Bos taurus Target of myb1 membrane trafficking protein (TOM1)

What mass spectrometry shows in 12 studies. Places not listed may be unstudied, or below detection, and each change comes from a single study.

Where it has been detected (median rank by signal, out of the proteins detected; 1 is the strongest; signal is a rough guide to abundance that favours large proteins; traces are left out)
anterior pituitary  no. 640 of 3800 (1 study)
granulosa cells  no. 840 of 4100 (1 study)
submandibular gland  no. 820 of 3100 (1 study)
4-6 cell embryo  no. 620 of 1600 (1 study)
MDBK cells  no. 920 of 3100 (1 study)
MDBK cells (Bos taurus with Caprine alphaherpesvirus 1)  no. 970 of 3100 (1 study)
embryo  no. 730 of 1700 (1 study)
arcuate nucleus  no. 1200 of 4300 (1 study)
kidney  no. 1400 of 5200 (1 study)
rumen epithelium  no. 1200 of 3000 (1 study)
8-12 cell embryo  no. 930 of 1600 (1 study)
testis  no. 1700 of 4400 (1 study)
sperm  no. 1200 of 1700 (1 study)
blastocyst  no. 1300 of 2000 (1 study)

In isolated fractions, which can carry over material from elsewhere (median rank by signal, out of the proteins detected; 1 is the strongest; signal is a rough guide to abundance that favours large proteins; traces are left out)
seminal plasma, extracellular vesicles  no. 310 of 1800 (1 study)

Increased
conventional differentiation medium vs undifferentiated myoblasts in myoblast medium, in primary bovine myoblast lines derived from skeletal muscle and expanded in culture: 1.5× (n=2)